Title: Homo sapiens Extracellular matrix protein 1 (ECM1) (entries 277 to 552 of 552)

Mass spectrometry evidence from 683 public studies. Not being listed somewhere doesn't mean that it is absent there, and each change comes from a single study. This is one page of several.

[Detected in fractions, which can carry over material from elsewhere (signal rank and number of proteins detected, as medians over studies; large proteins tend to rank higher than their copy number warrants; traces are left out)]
myotubes, culture medium [rank 57 of 2500 (1 study)]
JEG-3 cells, extracellular vesicles [rank 50 of 1600 (1 study)]
mesenchymal stromal cells, extracellular vesicles [rank 58 of 2200 (1 study)]
ASC52telo cells, extracellular vesicles [rank 76 of 3700 (1 study)]
WI-26 fibroblasts, culture medium [rank 56 of 2000 (1 study)]
JEG-3 cells, extracellular vesicles (Homo sapiens with Zika virus) [rank 52 of 1600 (1 study)]
LN-308 cells, culture medium [rank 46 of 1100 (1 study)]
MDA-MB-231 cells, culture medium [rank 75 of 2700 (3 studies, 32 to 77)]
adipose-derived mesenchymal stem cells, culture medium [rank 24 of 270 (1 study)]
adipose-derived stem cells, culture medium [rank 40 of 700 (1 study)]
DiFi cells, supermeres [rank 50 of 1100 (2 studies, 30 to 71)]
spinal microtissues, culture medium [rank 46 of 830 (1 study)]
stem cells from human exfoliated deciduous teeth, culture medium [rank 76 of 2100 (1 study)]
adipocytes, culture medium [rank 69 of 1600 (1 study)]
dermal fibroblasts, culture medium [rank 41 of 540 (3 studies, 31 to 150)]
iPSC-derived cardiomyocytes, culture medium [rank 71 of 1500 (1 study)]
keratinocytes, culture medium [rank 75 of 1600 (1 study)]
amniotic fluid, depleted of abundant proteins (Homo sapiens with Human cytomegalovirus) [rank 58 of 960 (1 study)]
salivary pellicle, pellicle [rank 40 of 450 (1 study)]
cerebrospinal fluid, bead-enriched fraction [rank 57 of 880 (1 study)]
glioblastoma cells, culture medium [rank 97 of 2400 (1 study)]
cancer-associated fibroblasts, culture medium [rank 100 of 2300 (2 studies, 38 to 170)]
cardiac fibroblasts, culture medium [rank 30 of 160 (1 study)]
adipose-derived mesenchymal stromal cells, culture medium [rank 74 of 870 (4 studies, 42 to 130)]
LN-229 cells, culture medium [rank 36 of 200 (1 study)]
fibroblasts, culture medium [rank 59 of 510 (2 studies, 33 to 85)]
BxPC-3 cells, culture medium [rank 140 of 2600 (1 study)]
hBMSC-TERT cells, culture medium [rank 36 of 180 (1 study)]
aqueous humor, depleted of abundant proteins [rank 62 of 530 (1 study)]
bone marrow mesenchymal stem cells, culture medium [rank 74 of 760 (2 studies, 42 to 110)]
leukocyte- and platelet-rich fibrin, culture medium [rank 82 of 900 (1 study)]
LS1034 cells, culture medium [rank 210 of 5700 (1 study)]
synovial fluid, depleted of abundant proteins [rank 53 of 350 (1 study)]
pericardial fluid, depleted of abundant proteins [rank 62 of 380 (1 study)]
pancreatic stellate cells, culture medium [rank 110 of 1100 (1 study)]
endometrial stromal cells, culture medium [rank 84 of 620 (1 study)]
mesenchymal stromal cells, culture medium [rank 42 of 150 (1 study)]
3D bone model, culture medium [rank 160 of 2300 (1 study)]
cancer-associated myofibroblasts, culture medium [rank 110 of 1000 (1 study)]
iPSC-derived astrocytes, culture medium [rank 200 of 3100 (1 study)]
engineered vascular tissue, ECM-enriched extract (guanidine) [rank 320 of 7800 (1 study)]
blood plasma, depleted of abundant proteins [rank 97 of 650 (27 studies, middle half 80 to 120)]
blood plasma, depleted of abundant proteins (Homo sapiens with Salmonella enterica) [rank 72 of 350 (1 study)]
THP-1 macrophages, culture medium [rank 130 of 1200 (2 studies, 110 to 160)]
blood serum, depleted of abundant proteins [rank 95 of 580 (11 studies, middle half 83 to 110)]
ascites, depleted of abundant proteins [rank 84 of 420 (1 study)]
cerebrospinal fluid, depleted of abundant proteins [rank 110 of 750 (3 studies, 90 to 160)]
1411H cells, culture medium [rank 140 of 990 (1 study)]
blood serum, extracellular vesicles [rank 110 of 580 (2 studies, 96 to 120)]
breast cancer cell lines, culture medium [rank 170 of 1500 (1 study)]
blood serum, extracellular vesicles (Homo sapiens with Mycobacterium tuberculosis) [rank 96 of 390 (1 study)]
HCC4018 cells, culture medium [rank 200 of 1500 (1 study)]
HBEC34-KT cells, culture medium [rank 190 of 1400 (1 study)]
saliva, extracellular vesicles [rank 160 of 900 (2 studies)]
HPDE cells, culture medium [rank 240 of 2000 (1 study)]
blood plasma, extracellular vesicles [rank 170 of 930 (5 studies, 52 to 730)]
platelets, secretome [rank 240 of 1900 (1 study)]
hTERT-RPE1 cells, culture medium [rank 130 of 540 (1 study)]
cerebrospinal fluid, extracellular vesicles [rank 200 of 1300 (1 study)]
AsPC-1 cells, culture medium [rank 210 of 1300 (1 study)]
A431 cells, culture medium [rank 210 of 1100 (1 study)]
MIA PaCa-2 cells, culture medium [rank 320 of 2500 (3 studies, 97 to 580)]
skin, amyloid fibril extract [rank 270 of 1900 (1 study)]
amniotic epithelial cells, culture medium [rank 200 of 890 (1 study)]
ascites, extracellular vesicles [rank 270 of 1600 (2 studies, 190 to 340)]
engineered vascular tissue, soluble extract [rank 610 of 8100 (1 study)]
aorta, heparin cation exchange peak [rank 300 of 1900 (1 study)]
MDA-MB-231 cells, extracellular vesicles [rank 310 of 1900 (1 study)]
amniotic mesenchymal stem cells, culture medium [rank 230 of 970 (1 study)]
blood, depleted of abundant proteins [rank 260 of 1100 (1 study)]
SW480 cells, culture medium [rank 490 of 3700 (2 studies, 350 to 630)]
HNSCC cell lines, culture medium [rank 460 of 3000 (1 study)]
pancreatic cancer cell lines, culture medium [rank 560 of 4100 (1 study)]
colorectal cancer cell lines, culture medium [rank 560 of 4100 (1 study)]
RKO cells, culture medium [rank 410 of 2200 (1 study)]
fibroblasts, mitochondria [rank 420 of 2300 (1 study)]
brain microvascular endothelial cells, extracellular vesicles [rank 340 of 1500 (1 study)]
placenta, extracellular matrix [rank 300 of 1100 (1 study)]
iPSC-derived cardiac fibroblast matrix, decellularized extracellular matrix [rank 760 of 5700 (1 study)]
COLO 205 cells, culture medium [rank 490 of 2200 (1 study)]
OMM2.5 cells, extracellular vesicles [rank 430 of 1600 (1 study)]
lung cancer cell lines, culture medium [rank 700 of 4100 (1 study)]
AC16 cells, extracellular vesicles [rank 520 of 2000 (1 study)]
HCT116 cells, culture medium [rank 560 of 2400 (1 study)]
breast adipose tissue, extracellular vesicles [rank 600 of 2300 (1 study)]
bronchial epithelial cells, mucus [rank 820 of 4000 (1 study)]
LoVo cells, culture medium [rank 620 of 2100 (1 study)]
urine, extracellular vesicles [rank 700 of 2700 (3 studies, 410 to 820)]
nasal epithelial cells, mucus [rank 930 of 4000 (1 study)]
pancreatic ductal adenocarcinoma cells, secretome [rank 830 of 3100 (1 study)]
fibroblasts, organelles [rank 1500 of 6700 (1 study)]
fibroblasts, organelles (Homo sapiens with Murine respirovirus) [rank 1600 of 6700 (1 study)]
cerebral cortex, microvessels [rank 1500 of 6100 (1 study)]
metastatic melanoma tissue, extracellular vesicles [rank 1600 of 6000 (1 study)]
fibroblasts, nucleus [rank 1700 of 6600 (1 study)]
fibroblasts, nucleus (Homo sapiens with Murine respirovirus) [rank 1800 of 6600 (1 study)]

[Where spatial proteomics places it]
endoplasmic reticulum (UniProt gives secreted and extracellular space) [MRC-5 cells, fibroblasts, THP-1 cells]
nucleus (UniProt gives secreted and extracellular space) [NCI-H1568 cells, NCI-H1975 cells, NCI-H2009 cells, NCI-H727 cells]

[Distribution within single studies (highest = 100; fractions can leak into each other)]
skin cancer cell lines 100, soft tissue cancer cell lines 68, central nervous system cancer cell lines 59, autonomic ganglia cancer cell lines 40, down to endometrium cancer cell lines 11
HCC1419 cells 100, HCC1143 cells 21, BT-20 cells 12, MDA-MB-157 cells 11, down to CAL-51 cells 8
Kupffer cells 100, hepatic stellate cells 17, liver sinusoidal endothelial cells 5
foreskin fibroblasts 100, induced pluripotent stem cells 21, embryoid bodies 16
foreskin fibroblasts 100, embryoid bodies 21, embryonic stem cells 17
foreskin fibroblasts 100, embryoid bodies 31, embryonic stem cells 20
adipose-derived mesenchymal stromal cells culture medium 100, dermal fibroblasts culture medium 52, adipose-derived mesenchymal stromal cells extracellular vesicles 7, dermal fibroblasts extracellular vesicles 5
THP-1 cells 100, Kasumi-1 cells 92, U-937 cells 50, HL-60 cells 28, down to Mono-Mac-6 cells 7
SK-MEL-3 cells 100, SH-4 cells 55, RPMI-7951 cells 21, G-361 cells 19, down to A375 cells 2
SUP-B15 cells 100, NALL-1 cells 57, COG-LL-394h cells 48, TMD5 cells 42, down to MOLT-3 cells 7
skull 100, vertebra 63, pelvis 49
white adipose tissue 100, stromal vascular fraction 29
cancer-associated fibroblasts culture medium 100, pancreatic cancer cell lines culture medium 65, lung cancer cell lines culture medium 51, colorectal cancer cell lines culture medium 48
NCI-H1975 cells culture medium 100, NCI-H1437 cells culture medium 45, NCI-H23 cells culture medium 15
fractions of blood plasma: depleted of abundant proteins 100, whole 43, extracellular vesicles 33
GIN8 cells membranes 100
fractions of MDA-MB-231 cells: large extracellular vesicles 100, small extracellular vesicles 85, motile vesicles 69, blebbisomes 40

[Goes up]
6 Gy irradiation (48 h) vs untreated, in PBRM1 knockout cells — human 1BR3-hTERT immortalized fibroblasts — 1.5× (n=2)
3D spheroid culture vs 2D monolayer culture — human A2780 ovarian cancer cells — quantified only in Spheroid (n=3)
gemcitabine (20 nM, 24 h) vs untreated — human A375 melanoma cells — 2.2× (n=3)
vemurafenib (24 h) vs untreated — human A375 melanoma cells — 2.1× (n=3)
doxycycline-induced EWSR1-FLI1 knockdown vs untreated — human A673 Ewing sarcoma cells with doxycycline-inducible EWSR1-FLI1 shRNA — 4.2× (n=3)
MIS-C fully recovered vs MIS-C acute stage — blood plasma of children — 2.4× (n=8)
1 month after liposomal amphotericin B treatment vs active disease before treatment — plasma-derived extracellular vesicles from patients with visceral leishmaniasis — 2× (n=3, technical repeats)
active MSC-EV preparations vs platelet lysate EV control — extracellular vesicles from conditioned medium of human bone marrow mesenchymal stromal cells vs extracellular vesicles prepared from unconditioned platelet lysate-supplemented culture medium — 2.3× (n=3)
20 µM E2 vs untreated — human BT474 breast cancer cells — 4× (n=4)
wild-type anastellin (30 µM, 24 h) vs untreated — conditioned basal media from primary human coronary artery smooth muscle cells — 1.7× (n=3)
L37AY40A mutant anastellin (30 µM, 24 h) vs untreated — conditioned basal media from primary human coronary artery smooth muscle cells — 2.7× (n=3)
3D bioreactor vs 2D plate culture, exomeres — conditioned medium of human DiFi colorectal cancer cells — 2.6× (n=3)
TXNIP knockout vs non-targeting control — serum-free conditioned medium (secretome) of human DLD1 colorectal cancer cells — 1.4× (n=3)
embryoid body differentiation vs undifferentiated stem cells — embryoid bodies differentiated from human HS980 embryonic stem cells vs human HS980 embryonic stem cells — 1.5× (n=3)
10 uM niclosamide vs DMSO — human foreskin fibroblasts (HFF) — 2× (n=3, technical repeats)
differentiated glioma cells vs glioma stem-like cells — conditioned medium of patient-derived human glioblastoma cell lines MGG4, MGG6 and MGG8 — 33× (n=3)
YRDC knockdown vs control knockdown, both in high threonine medium — human GSC456 glioblastoma stem cells — 1.5× (n=4)
IL-1β vs vehicle control — human HaCaT keratinocyte cell pellets — 1.6× (n=5)
AOX expression in COX6B1 knockout vs COX6B1 knockout — human HEK293 cells — 1.6× (n=3)
HCMV infection (72 h) vs mock, in wild-type cells — human HFF-1 foreskin fibroblasts — 2× (n=4)
replicative senescent vs proliferative — NP-40-insoluble fraction of human IMR90 lung fibroblasts — 1.7× (n=4)
day 1 vs day 0 of neuronal differentiation — H9 human embryonic stem cells differentiating into induced neurons by NGN2 induction — 4.7× (n=2)
day 2 vs day 0 of neuronal differentiation — H9 human embryonic stem cells differentiating into induced neurons by NGN2 induction — 2.5× (n=2)
day 4 vs day 0 of neuronal differentiation — H9 human embryonic stem cells differentiating into induced neurons by NGN2 induction — 4.1× (n=2)
day 6 vs day 0 of neuronal differentiation — H9 human embryonic stem cells differentiating into induced neurons by NGN2 induction — 2.6× (n=2); this study has 3 more such comparisons
aneurysm tissue without thrombus vs control aorta — infrarenal abdominal aorta tissue from human adults — 2.3× (n=5)
pitavastatin (24 h) vs DMSO, in BRAF-inhibitor resistant cells — human K029A melanoma cells — 2.2× (n=3)
pitavastatin (24 h) vs DMSO, in LacZ-expressing cells — chronically BRAF-inhibitor adapted human K029A melanoma cells — 1.8× (n=3)
CDS2 knockout vs control sgRNA — human K562 leukemia cells — 3.1× (n=4)
ATP6V1E1 knockdown vs non-targeting control — lysosomes isolated by Lyso-IP from human K562 CRISPRi cells (total lysosomal extract) — 6.5× (n=3)
palbociclib (7 days) vs DMSO, in serum-containing medium — human MDA-MB-231 breast cancer cells — 2.1× (n=2)
palbociclib (7 days) vs DMSO, serum-free medium for the last 24 h — human MDA-MB-231 breast cancer cells — 1.5× (n=3)
Melbourne Medium vs conventional DMEM, both in 2D culture — human MDA-MB-231 breast cancer cells — 3.9× (n=4)
TGFb1 (20 ng/ml, 5 h) vs untreated, both with control siRNA — conditioned medium of immortalized Duchenne muscular dystrophy human myotubes — 2.2× (n=3)
ALKAL2 (24 h) vs untreated — human NB1 neuroblastoma cells — 1.4× (n=2)
doxycycline-induced CDS2 knockout vs DMSO vehicle — human OMM2.5 uveal melanoma cells expressing Cas9 with a doxycycline-inducible CDS2 sgRNA — 1.9× (n=3)
pancreatic ductal adenocarcinoma vs normal — formalin-fixed paraffin-embedded pancreas tissue from people — quantified only in ductal adenocarcinoma (n=9)
12 h after enzymatic dissociation vs undissociated monolayer — human induced pluripotent stem cell-derived retinal pigment epithelium monolayers — 1.6× (n=3)
48 h after enzymatic dissociation vs undissociated monolayer — human induced pluripotent stem cell-derived retinal pigment epithelium monolayers — 1.8× (n=3)
CTCF degradation by IAA (24 h) vs untreated — human SEM B-cell acute lymphoblastic leukemia cells carrying an auxin-inducible degron on CTCF — 1.4× (n=3)
CTCF degradation by IAA (48 h) vs untreated — human SEM B-cell acute lymphoblastic leukemia cells carrying an auxin-inducible degron on CTCF — 1.5× (n=3)
10 µM TBBPA vs DMSO (8 days) — in vitro differentiated human SGBS adipocytes — 1.9× (n=4)
10 µM TCBPA vs DMSO (8 days) — in vitro differentiated human SGBS adipocytes — 2.1× (n=4)
abrocitinib 4 weeks vs before treatment, lesional skin — skin tape strips from adults with moderate-to-severe atopic dermatitis, abrocitinib arm — 2.2× (n=11)
500 nM decitabine vs untreated — human SKOV3-IP1 ovarian cancer cells — 4.7× (n=3)
hypoxia vs normoxia, both at pH 7.4 — human SW1222 colorectal cancer cells — 1.9× (n=3)
hypoxia vs normoxia, both at pH 6.4 — human SW1222 colorectal cancer cells — 2.3× (n=3)
acidic pH 6.4 vs pH 7.4, both in hypoxia — human SW1222 colorectal cancer cells — 1.6× (n=3)
M2 polarisation (IL-4 and IL-13) vs unpolarised M0 — serum-free conditioned medium from PMA-differentiated human THP-1 macrophages — 1.8× (n=3)
prostratin vs untreated — human U1 promonocytic cells latently infected with HIV-1 — 1.7× (n=3)
DON plus prostratin vs untreated — human U1 promonocytic cells latently infected with HIV-1 — 1.6× (n=3)
temozolomide for 3 days vs untreated — human U251 glioblastoma cells under continuous temozolomide treatment — 2.7× (n=5)
temozolomide for 6 days vs untreated — human U251 glioblastoma cells under continuous temozolomide treatment — 2.7× (n=5)
temozolomide for 10 days vs untreated — human U251 glioblastoma cells under continuous temozolomide treatment — 1.9× (n=5)
Nutlin-3a (24 h) vs DMSO, in parental cells — human U2OS osteosarcoma cells — 2.5× (n=10)
CPSF6 knockdown vs non-silencing control, both at 37 °C — human U-2 OS osteosarcoma cells — 1.7× (n=4)
CPSF6 knockdown vs non-silencing control, both at 32 °C — human U-2 OS osteosarcoma cells — 1.7× (n=4)
CPSF6 knockdown vs non-silencing control, both at 39 °C — human U-2 OS osteosarcoma cells — quantified only in CPSF6 KD 39 °C (n=4)
32 °C vs 37 °C in non-silencing control cells — human U-2 OS osteosarcoma cells — 2.2× (n=4)
32 °C vs 37 °C in CPSF6 knockdown cells — human U-2 OS osteosarcoma cells — 2.1× (n=4)
DON vs untreated — human U937 promonocytic cells — 1.4× (n=3)
DON plus prostratin vs untreated — human U937 promonocytic cells — 1.6× (n=3)
TBXT-inhibiting DARPin D4 vs control DARPin E3_5, both with non-targeting sgRNA — human UM-Chor1 chordoma cells expressing Cas9 — 4.1× (n=3)
TBXT-inhibiting DARPin D4 vs control DARPin E3_5, both with IGFBP3 knockout — human UM-Chor1 chordoma cells expressing Cas9 — 2.1× (n=3)
CKD stage 5 vs healthy controls — urine of adult people — 5.7× (n=6)
CKD stage 5 vs CKD stage 1 — urine of adult people — 16× (n=9)
recipients 4 weeks after transplantation vs donors before transplantation — urine of people in living kidney transplantation — 2.1× (n=23)
reconditioning with whole blood vs decellularized — tissue-engineered human veins — 4.4× (n=15)

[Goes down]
gemcitabine plus JNK-IN-8 vs gemcitabine alone — human A375 melanoma cells — 1.6× (n=3)
adrenocortical tumour vs normal adrenal tissue — adrenal gland tissue from children — 2.6× (n=32)
MIS-C acute stage vs febrile viral infection — blood plasma of children — 2× (n=16)
activated platelet-rich plasma vs platelet-poor plasma — blood plasma fractions of elderly patients after depletion of abundant proteins — 2.5× (n=32)
severe vs mild COVID-19 — extracellular vesicles isolated from human blood plasma — 2.8× (n=8)
serum vs plasma — blood serum from human donors vs blood plasma from human donors — 2.2× (n=72)
gastric carcinoma after surgery vs healthy controls — low molecular weight protein fraction of human serum — 1.6× (n=13)
triple-negative breast tumor vs matched adjacent non-tumor tissue — surgically resected breast tissue from patients with triple-negative breast cancer — 2.1× (n=9)
1% blood spike-in vs no blood — cerebrospinal fluid from human donors — 2.5× (n=4)
LIN28B siRNA vs non-targeting control siRNA — human Daoy medulloblastoma cells — 2× (n=3)
P2 + P5 peptides vs untreated — secreted proteins in serum-free culture supernatant of primary human dermal fibroblasts — 1.7× (n=3)
14 days of differentiation (PBS) vs undifferentiated — human neural stem cells differentiated in culture for 14 days vs human neural stem cells in culture — quantified only in undifferentiated (n=3)
active eosinophilic esophagitis vs controls without active disease — esophageal biopsies from people — 3.6× (n=15)
Barrett's esophagus vs normal esophagus — esophageal biopsies from humans — 19× (n=5)
eosinophilic esophagitis vs healthy control — esophageal epithelial biopsies from adults — 3× (n=10)
HSV-1 infection 36 h vs 0 h — human gingival fibroblasts cultured in vitro — 1.6× (n=3)
HSV-1 infection 48 h vs 0 h — human gingival fibroblasts cultured in vitro — 1.6× (n=3)
vaccinia virus 12 h vs 18 h mock — human HFFF-TERT fibroblasts — 1.8× (n=3)
vaccinia virus 18 h vs 18 h mock — human HFFF-TERT fibroblasts — 2.5× (n=3)
MVA infection (4 h) vs mock-infected — human HFFF-TERT telomerase-immortalised foreskin fibroblasts — 2× (n=2)
MVA infection (8 h) vs mock-infected — human HFFF-TERT telomerase-immortalised foreskin fibroblasts — 2.8× (n=2)
MVA infection (12 h) vs mock-infected — human HFFF-TERT telomerase-immortalised foreskin fibroblasts — 3.3× (n=2)
MVA infection (18 h) vs mock-infected — human HFFF-TERT telomerase-immortalised foreskin fibroblasts — 3.4× (n=2)
MVA infection with cytosine arabinoside (18 h) vs mock-infected — human HFFF-TERT telomerase-immortalised foreskin fibroblasts — 2.9× (n=2)
narciclasine (24 h) vs DMSO — human HMC3 microglial cells — 2× (n=3)
Torin2 (24 h) vs DMSO — human HMC3 microglial cells — 1.9× (n=3)
iPSC 201B7 vs parental dermal fibroblasts — human induced pluripotent stem cells 201B7 vs human dermal fibroblasts HDF1388 in culture — quantified only in Fibroblasts (n=3)
lesional psoriasis skin vs healthy control skin — laser-microdissected inner epidermis (excluding stratum corneum) of human skin biopsies — 2.4× (n=8)
apical-out suspension culture vs Matrigel culture, both in differentiation medium for 6 days — human jejunal enteroids derived from adult stem cells — 32× (n=4)
pitavastatin plus GGPP vs pitavastatin alone, in BRAF-inhibitor resistant cells — human K029A melanoma cells — 2.5× (n=3)
differentiation day 1 (24 h) vs proliferating myoblasts (day -1) — immortalized human KM155C25 skeletal muscle satellite cells — 1.3× (n=3)
differentiation day 2 (48 h) vs proliferating myoblasts (day -1) — immortalized human KM155C25 skeletal muscle satellite cells — 1.7× (n=3)
differentiation day 3 (72 h) vs proliferating myoblasts (day -1) — immortalized human KM155C25 skeletal muscle satellite cells — 1.9× (n=3)
differentiation day 4 (96 h) vs proliferating myoblasts (day -1) — immortalized human KM155C25 skeletal muscle satellite cells — 1.9× (n=3)
lymphocyte-rich hepatocellular carcinoma vs adjacent normal tissue — formalin-fixed paraffin-embedded liver tissue from patients with hepatocellular carcinoma — 2.2× (n=13)
IFNγ (250 U/ml, 48 h) vs untreated — human MD55A3 melanoma cells — 13× (n=2)
100 nM crenolanib vs DMSO control — human MOLM-14 acute myeloid leukemia cells — 1.3× (n=3)
crenolanib plus HPI-1 combination vs DMSO control — human MOLM-14 acute myeloid leukemia cells — 1.5× (n=3)
doxycycline-induced CDS2 knockout vs DMSO vehicle — human MP41 uveal melanoma cells expressing Cas9 with a doxycycline-inducible CDS2 sgRNA — 1.4× (n=3)
IGF1 supplementation vs none, day 9 of differentiation — primary human myotubes differentiated in culture from skeletal muscle myoblasts in serum-free medium — 1.7× (n=4)
IGF1 supplementation vs none, day 10 of differentiation — primary human myotubes differentiated in culture from skeletal muscle myoblasts in serum-free medium — 1.6× (n=4)
day 10 vs day 1 of differentiation, with IGF1 — primary human myotubes differentiated in culture from skeletal muscle myoblasts in serum-free medium — 2.3× (n=4)
ALKAL2 with lorlatinib vs ALKAL2 alone, 24 h — human NB1 neuroblastoma cells — 3× (n=2)
SHP099 vs DMSO — conditioned medium of human pancreatic stellate cells — 1.8× (n=3)
0.22 um filtration vs non-processed — stimulated whole saliva pooled from healthy adult volunteers — 5.2× (n=3)
0.45 um filtration vs non-processed — stimulated whole saliva pooled from healthy adult volunteers — 4.8× (n=3)
pasteurization (65 C, 30 min) vs non-processed — stimulated whole saliva pooled from healthy adult volunteers — 4.3× (n=3)
rosiglitazone vs DMSO (8 days) — in vitro differentiated human SGBS adipocytes — 1.8× (n=3)
10 µM TBBPS vs DMSO (8 days) — in vitro differentiated human SGBS adipocytes — 1.7× (n=4)
10 µM TCBPS vs DMSO (8 days) — in vitro differentiated human SGBS adipocytes — 1.7× (n=4)
differentiation for 10 days vs undifferentiated, wild type — human SH-SY5Y neuroblastoma cells — quantified only in WT undifferentiated (n=3)
periprosthetic joint infection vs non-infectious arthroplasty failure — sonicate fluid from arthroplasty components removed at revision surgery from people — 1.9× (n=24)
Semliki Forest virus infection vs mock — human THP-1 cells — 1.5× (n=4)
TNF plus cycloheximide (4 h) vs before treatment — culture supernatant of human THP-1 cells — 2.6× (n=4)
TNF plus cycloheximide (24 h) vs before treatment — culture supernatant of human THP-1 cells — 3.7× (n=4)
MVA infection (12 h) vs mock-infected (12 h) — PMA-differentiated human THP-1 macrophages — 2× (n=2)
MVA infection with cytosine arabinoside (12 h) vs mock-infected (12 h) — PMA-differentiated human THP-1 macrophages — 2.1× (n=2)
PMA-differentiated M0 macrophages vs undifferentiated THP-1 monocytes — PMA-differentiated human THP-1 macrophages vs human THP-1 cells — 1.8× (n=3)
39 °C vs 37 °C in non-silencing control cells — human U-2 OS osteosarcoma cells — quantified only in control 37 °C (n=4)
TNF plus Smac mimetic plus IDN-6556 (7 h) vs untreated — culture supernatant of human U937 cells — 6.6× (n=4)
IDN-6556 added to TNF plus Smac mimetic (7 h) — culture supernatant of human U937 cells — 3.5× (n=4)

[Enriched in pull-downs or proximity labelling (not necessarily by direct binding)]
AHA-labeled newly synthesized protein enrichment vs methionine-only negative control, both untreated — newly synthesized proteins enriched by click chemistry from culture medium of human A375 melanoma cells — quantified only in AHA control (n=4)
CD9-TurboID vs cytosolic TurboID, 30 min biotin — streptavidin pull-downs of biotinylated proteins from CD9-knockout human A549 lung epithelial cells — quantified only in CD9 uninfected 30 min (n=3)
CD9-TurboID vs cytosolic TurboID, 60 min biotin — streptavidin pull-downs of biotinylated proteins from CD9-knockout human A549 lung epithelial cells — quantified only in CD9 uninfected 60 min (n=3)
EMC1-myc (Bpa variants) pull-down vs empty vector control — anti-myc pull-downs from human HEK293T cells — 3.2× (n=4)
IFNAR1-TurboID vs Lyn11-GFP-TurboID, both with IFN-α2 for 60 min — streptavidin pull-downs of biotinylated proteins from human MRC-5/hTERT lung fibroblasts expressing TurboID fusions — quantified only in IFNAR1 60 min (n=3)
Ac4GalNAz-labelled pull-down vs vehicle (DMSO) pull-down — streptavidin pull-downs of newly synthesized extracellular matrix proteins from human NCI-H358 lung carcinoma cell tumoroids — quantified only in tumoroid Ac4GalNAz (n=4)
3D spheres enriched for cancer stem cells vs adherent 2D culture — primary high-grade serous ovarian cancer cells derived from patient ascites and cultured ex vivo — 3.2× (n=10)
APEX2-ULK1 wild type vs APEX2 alone, both tethered to mitochondria — APEX2 proximity-labelling streptavidin pull-downs from human U2OS Flp-In T-REx cells expressing mitochondria-anchored FRB-FIS1 — 3.7× (n=3)

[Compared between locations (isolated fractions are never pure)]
embryonal carcinoma cells vs foreskin fibroblasts — Homo sapiens — quantified only in Fibroblasts (n=3)
late vs early endosomes, infected without amphotericin B — Homo sapiens A549 cells — 2.3× higher (n=3)
heparin cation exchange peak vs protein extract — guanidine-HCl extracts of thoracic aortic aneurysm tissue from patients — 18× higher (n=4)
immune-enriched vs tumor-enriched cellular neighborhood — archival FFPE triple-negative breast cancer tissue, laser-microdissected cellular neighborhoods — 4.9× higher (n=4)
CAF secretome vs colorectal cancer cell secretome — Homo sapiens culture medium — 1.7× higher (n=9)
extracellular vesicles vs input CSF — Homo sapiens cerebrospinal fluid — 2.1× lower (n=2, technical repeats)
exomeres vs extracellular vesicle pellet, 2D culture — conditioned medium of human DiFi colorectal cancer cells — 10× higher (n=3)
supermeres vs extracellular vesicle pellet, 2D culture — conditioned medium of human DiFi colorectal cancer cells — 25× higher (n=3)
embryonic stem cells vs foreskin fibroblasts — Homo sapiens — quantified only in Fibroblasts (n=3)
fibroblastic foci vs IPF alveoli — laser-capture microdissected formalin-fixed lung tissue from humans — 5.2× lower (n=12)
fibroblasts vs iPSCs — Homo sapiens — 4.5× higher (n=3)
foreskin fibroblasts vs H9 embryonic stem cells — Homo sapiens — 5.9× higher (n=3)
foreskin fibroblasts vs HS980 embryonic stem cells — Homo sapiens — 4.8× higher (n=3)
hepatic stellate cells vs hepatocytes — Homo sapiens — quantified only in Stellate cells (n=3)
left atrium vs left ventricle — human heart tissue biopsies from patients undergoing mitral valve surgery — 3.5× higher (n=3)
ductal organoids vs exocrine tissue — Homo sapiens — quantified only in Ductal organoids (n=2)
stroma vs tumor epithelium — Homo sapiens — 4.3× higher (n=15)
PC3 vs 22RV1 cells, both vehicle controls in full medium — Homo sapiens — 9.9× lower (n=2)
skull vs pelvis — Homo sapiens — 2× higher (n=15)
skull vs vertebra — Homo sapiens — 1.6× higher (n=15)
subacromial bursa vs supraspinatus tendon — Homo sapiens — 3.3× lower (n=7)
fibroblast-like synoviocytes vs mesenchymal stromal cells — Homo sapiens — 12× higher (n=5)
synovial fluid vs blood plasma — Homo sapiens — 1.6× higher (n=9)
whole adipose tissue vs stromal vascular fraction — Homo sapiens — 3.5× higher (n=7)